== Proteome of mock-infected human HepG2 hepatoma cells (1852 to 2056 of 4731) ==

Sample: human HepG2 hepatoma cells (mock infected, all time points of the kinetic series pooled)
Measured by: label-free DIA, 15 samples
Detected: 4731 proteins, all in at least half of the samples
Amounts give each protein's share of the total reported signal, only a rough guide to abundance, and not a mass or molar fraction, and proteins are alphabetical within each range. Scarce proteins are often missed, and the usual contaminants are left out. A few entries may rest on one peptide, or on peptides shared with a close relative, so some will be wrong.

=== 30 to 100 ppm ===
ACSS2 (Acetyl-coenzyme A synthetase, cytoplasmic)
ACTN1 (Alpha-actinin-1)
AGRN (Agrin)
AHCTF1 (Protein ELYS)
AHDC1 (Transcription factor Gibbin)
AKAP12 (A-kinase anchor protein 12)
ANP32B (Acidic leucine-rich nuclear phosphoprotein 32 family member B)
AP1B1 (AP-1 complex subunit beta-1)
AP1G1 (AP-1 complex subunit gamma-1)
AP2A2 (AP-2 complex subunit alpha-2)
ARIH1 (E3 ubiquitin-protein ligase ARIH1)
ARPC5 (Actin-related protein 2/3 complex subunit 5)
ATP2B4 (Plasma membrane calcium-transporting ATPase 4)
ATP6V1H (V-type proton ATPase subunit H)
BRCA1 (Breast cancer type 1 susceptibility protein)
BZW1 (eIF5-mimic protein 2)
CASK (Peripheral plasma membrane protein CASK)
CBR1 (Carbonyl reductase [NADPH] 1)
CCDC47 (PAT complex subunit CCDC47)
CCNK (Cyclin-K)
CCS (Copper chaperone for superoxide dismutase)
CD14 (Monocyte differentiation antigen CD14)
CD46 (Membrane cofactor protein)
CDA (Cytidine deaminase)
CDK18 (Cyclin-dependent kinase 18)
CEPT1 (Choline/ethanolaminephosphotransferase 1)
CFAP46 (Cilia- and flagella-associated protein 46)
CLCN7 (H(+)/Cl(-) exchange transporter 7)
COA4 (Cytochrome c oxidase assembly factor 4 homolog, mitochondrial)
COG4 (Conserved oligomeric Golgi complex subunit 4)
COQ8B (Atypical kinase COQ8B, mitochondrial)
CPE (Carboxypeptidase E)
CPS1 (Carbamoyl-phosphate synthase [ammonia], mitochondrial)
CRTAP (Cartilage-associated protein)
CSNK2B (Casein kinase II subunit beta)
CTSL (Procathepsin L)
DAB2 (Disabled homolog 2)
DDX46 (Probable ATP-dependent RNA helicase DDX46)
DDX47 (Probable ATP-dependent RNA helicase DDX47)
DHRS3 (Short-chain dehydrogenase/reductase 3)
DHTKD1 (2-oxoadipate dehydrogenase complex component E1)
DIAPH1 (Protein diaphanous homolog 1)
DMAC1 (Distal membrane-arm assembly complex protein 1)
DMAC2 (Distal membrane-arm assembly complex protein 2)
DNAJA1 (DnaJ homolog subfamily A member 1)
DPY19L1 (Protein C-mannosyl-transferase DPY19L1)
DTYMK (Thymidylate kinase)
DYNC1LI1 (Cytoplasmic dynein 1 light intermediate chain 1)
ECHDC2 (Enoyl-CoA hydratase domain-containing protein 2, mitochondrial)
EIF3D (Eukaryotic translation initiation factor 3 subunit D)
EMC8 (ER membrane protein complex subunit 8)
ENO2 (Gamma-enolase)
ERAP2 (Endoplasmic reticulum aminopeptidase 2)
ERCC2 (General transcription and DNA repair factor IIH helicase subunit XPD)
ERCC3 (General transcription and DNA repair factor IIH helicase/translocase subunit XPB)
EXOSC7 (Exosome complex component RRP42)
FAM136A (Protein FAM136A)
FAM177A1 (Protein FAM177A1)
FLNC (Filamin-C)
FTL (Ferritin light chain)
FXR1 (RNA-binding protein FXR1)
GADD45GIP1 (Large ribosomal subunit protein mL64)
GBF1 (Golgi-specific brefeldin A-resistance guanine nucleotide exchange factor 1)
GCLC (Glutamate--cysteine ligase catalytic subunit)
GCN1 (Stalled ribosome sensor GCN1)
GLOD4 (Glyoxalase domain-containing protein 4)
GLT8D1 (Glycosyltransferase 8 domain-containing protein 1)
GM2A (Ganglioside GM2 activator)
GNB2 (Guanine nucleotide-binding protein G(I)/G(S)/G(T) subunit beta-2)
GNG7 (Guanine nucleotide-binding protein G(I)/G(S)/G(O) subunit gamma-7)
GTF2H4 (General transcription factor IIH subunit 4)
GTF2I (General transcription factor II-I)
GTPBP10 (GTP-binding protein 10)
GUK1 (Guanylate kinase)
HBA2
HCCS (Holocytochrome c-type synthase)
HEBP2 (Heme-binding protein 2)
HGS (Hepatocyte growth factor-regulated tyrosine kinase substrate)
IFI30 (Gamma-interferon-inducible lysosomal thiol reductase)
IGF2BP2 (Insulin-like growth factor 2 mRNA-binding protein 2)
ISCA1 (Iron-sulfur cluster assembly 1 homolog, mitochondrial)
ISCA2 (Iron-sulfur cluster assembly 2 homolog, mitochondrial)
LAD1 (Ladinin-1)
LAMA5 (Laminin subunit alpha-5)
LAMB2 (Laminin subunit beta-2)
LAMTOR5 (Ragulator complex protein LAMTOR5)
LANCL1 (Glutathione S-transferase LANCL1)
LARP7 (La-related protein 7)
LBR (Delta(14)-sterol reductase LBR)
LLGL2 (LLGL scribble cell polarity complex component 2)
LSM6 (U6 snRNA-associated Sm-like protein LSm6)
LSM8 (U6 snRNA-associated Sm-like protein LSm8)
LUC7L3 (Luc7-like protein 3)
MAL2 (Protein MAL2)
MAN2A2 (Alpha-mannosidase 2x)
MAN2B2 (Epididymis-specific alpha-mannosidase)
MAPK3 (Mitogen-activated protein kinase 3)
MARCHF5 (E3 ubiquitin-protein ligase MARCHF5)
MIA2 (Melanoma inhibitory activity protein 2)
MTPAP (Poly(A) RNA polymerase, mitochondrial)
MYDGF (Myeloid-derived growth factor)
MYO1A (Unconventional myosin-Ia)
NAGLU (Alpha-N-acetylglucosaminidase)
NDUFAF5 (Arginine-hydroxylase NDUFAF5, mitochondrial)
NENF (Neudesin)
NIPSNAP2 (Protein NipSnap homolog 2)
NIT2 (Omega-amidase NIT2)
NKRF (NF-kappa-B-repressing factor)
NNMT (Nicotinamide N-methyltransferase)
NOLC1 (Nucleolar and coiled-body phosphoprotein 1)
P2RX4 (P2X purinoceptor 4)
PABPC4 (Polyadenylate-binding protein 4)
PAFAH2 (Platelet-activating factor acetylhydrolase 2, cytoplasmic)
PARN (Poly(A)-specific ribonuclease PARN)
PCK1 (Phosphoenolpyruvate carboxykinase, cytosolic [GTP])
PCYOX1L (Prenylcysteine oxidase 1-like)
PEX19 (Peroxisomal biogenesis factor 19)
PFDN1 (Prefoldin subunit 1)
PI4KA (Phosphatidylinositol 4-kinase alpha)
PLCD3 (1-phosphatidylinositol 4,5-bisphosphate phosphodiesterase delta-3)
PLRG1 (Pleiotropic regulator 1)
POLDIP3 (Polymerase delta-interacting protein 3)
POLG (DNA polymerase subunit gamma-1)
POLR1D
PPIG (Peptidyl-prolyl cis-trans isomerase G)
PPP1R12A (Protein phosphatase 1 regulatory subunit 12A)
PPP4C (Serine/threonine-protein phosphatase 4 catalytic subunit)
PPP5C (Serine/threonine-protein phosphatase 5)
PRPF3 (U4/U6 small nuclear ribonucleoprotein Prp3)
PRPF4 (U4/U6 small nuclear ribonucleoprotein Prp4)
PSMD7 (26S proteasome non-ATPase regulatory subunit 7)
PSMF1 (Proteasome inhibitor PI31 subunit)
PTK7 (Inactive tyrosine-protein kinase 7)
PTTG1IP (Pituitary tumor-transforming gene 1 protein-interacting protein)
RAB11B (Ras-related protein Rab-11B)
RAB9A (Ras-related protein Rab-9A)
RABIF (Guanine nucleotide exchange factor MSS4)
RAD21 (Double-strand-break repair protein rad21 homolog)
RALGPS2 (Ras-specific guanine nucleotide-releasing factor RalGPS2)
RARS2 (Probable arginine--tRNA ligase, mitochondrial)
RBBP7 (Histone-binding protein RBBP7)
RBM12B (RNA-binding protein 12B)
RBM22 (Pre-mRNA-splicing factor RBM22)
RBM47 (RNA-binding protein 47)
RFT1 (Man(5)GlcNAc(2)-PP-dolichol translocation protein RFT1)
RHOT1 (Mitochondrial Rho GTPase 1)
RING1 (E3 ubiquitin-protein ligase RING1)
RNF114 (E3 ubiquitin-protein ligase RNF114)
RPS20 (Small ribosomal subunit protein uS10)
RPUSD3 (Mitochondrial mRNA pseudouridine synthase RPUSD3)
RTRAF (RNA transcription, translation and transport factor protein)
SARS1 (Serine--tRNA ligase, cytoplasmic)
SBDS (Ribosome maturation protein SBDS)
SCAF11 (Protein SCAF11)
SCRIB
SCRN1 (Secernin-1)
SDF2 (Stromal cell-derived factor 2)
SEC11C (Signal peptidase complex catalytic subunit SEC11C)
SEH1L (Nucleoporin SEH1)
SERPINF1 (Pigment epithelium-derived factor)
SH3BGRL2 (SH3 domain-binding glutamic acid-rich-like protein 2)
SH3GLB1 (Endophilin-B1)
SIL1 (Nucleotide exchange factor SIL1)
SLC10A1 (Hepatic sodium/bile acid cotransporter)
SLC12A4 (Solute carrier family 12 member 4)
SLC25A20 (Mitochondrial carnitine/acylcarnitine carrier protein)
SLC30A9 (Proton-coupled zinc antiporter SLC30A9, mitochondrial)
SLC4A2 (Anion exchange protein 2)
SMARCA1 (SWI/SNF-related matrix-associated actin-dependent regulator of chromatin subfamily A member 1)
SMARCC2 (SWI/SNF complex subunit SMARCC2)
SMPD1 (Sphingomyelin phosphodiesterase)
SORT1 (Sortilin)
SPTLC1 (Serine palmitoyltransferase 1)
SRSF5 (Serine/arginine-rich splicing factor 5)
STBD1 (Starch-binding domain-containing protein 1)
STX18 (Syntaxin-18)
SUPT16H (FACT complex subunit SPT16)
SUPT5H (Transcription elongation factor SPT5)
TAMM41 (Phosphatidate cytidylyltransferase, mitochondrial)
TJP1 (Tight junction protein 1)
TMEM38B (Trimeric intracellular cation channel type B)
TMF1 (TATA element modulatory factor)
TMX4 (Thioredoxin-related transmembrane protein 4)
TNPO1 (Transportin-1)
TOP2B (DNA topoisomerase 2-beta)
TOR1AIP2
TRAPPC3 (Trafficking protein particle complex subunit 3)
TSPAN14 (Tetraspanin-14)
TTC19 (Tetratricopeptide repeat protein 19, mitochondrial)
TXNL1 (Thioredoxin-like protein 1)
U2SURP (U2 snRNP-associated SURP motif-containing protein)
UBE2G2 (Ubiquitin-conjugating enzyme E2 G2)
UBE2I (SUMO-conjugating enzyme UBC9)
UBE4A (Ubiquitin conjugation factor E4 A)
UBIAD1 (UbiA prenyltransferase domain-containing protein 1)
UFSP2 (Ufm1-specific protease 2)
UNC45A (Protein unc-45 homolog A)
WARS2 (Tryptophan--tRNA ligase, mitochondrial)
WDR12 (Ribosome biogenesis protein WDR12)
WDR43 (WD repeat-containing protein 43)
WDR61
YBX3 (Y-box-binding protein 3)
YIF1A (Protein YIF1A)
ZC3H14 (Zinc finger CCCH domain-containing protein 14)
ZC3H15 (Zinc finger CCCH domain-containing protein 15)